## G3BP2, G3BP stress granule assembly factor 2 in Sus scrofa

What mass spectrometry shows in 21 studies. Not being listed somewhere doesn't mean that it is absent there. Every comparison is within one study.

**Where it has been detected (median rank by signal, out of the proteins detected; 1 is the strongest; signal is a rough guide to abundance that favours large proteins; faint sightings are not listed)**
stomach fundus; rank 420 of 2400 (1 study)
granulosa cells; rank 640 of 4300 (1 study)
ileum; rank 580 of 3300 (1 study)
duodenum; rank 600 of 3500 (1 study)
right ventricle; rank 850 of 5000 (1 study)
IPEC-J2 cells; rank 570 of 2000 (1 study)
left ventricle; rank 900 of 5000 (1 study)
pancreatic ductal organoids; rank 1200 of 8300 (1 study)
left atrium; rank 930 of 5200 (1 study)
cerebral cortex; rank 900 of 4600 (1 study)
right atrium; rank 990 of 5200 (1 study)
heart left ventricle; rank 830 of 3500 (1 study)
IPEC-J2 cells (Sus scrofa with Salmonella enterica); rank 750 of 2100 (1 study)
pancreas; rank 1400 of 6500 (2 studies, 1300 to 1400)
anterior pituitary cells; rank 1400 of 6400 (1 study)
proximal colon; rank 1000 of 3500 (1 study)
kidney; rank 1100 of 3300 (1 study)
distal colon; rank 1200 of 3200 (1 study)
cecum; rank 1300 of 3500 (1 study)
oocytes; rank 940 of 1700 (1 study)
endometrium; rank 1600 of 5100 (1 study)
skeletal muscle; rank 1400 of 3000 (1 study)
liver; rank 2000 of 5600 (1 study)
peripheral blood mononuclear cells; rank 1400 of 2800 (1 study)
caudate nucleus; rank 1900 of 5100 (1 study)
longissimus dorsi muscle; rank 2000 of 5100 (1 study)
lung; rank 2100 of 4200 (2 studies, 1400 to 2700)
airway leukocytes; rank 1600 of 2400 (1 study)
lung; rank 2400 of 4600 (1 study)
jejunum; rank 2100 of 3500 (1 study)
pituitary gland; rank 2900 of 6400 (1 study)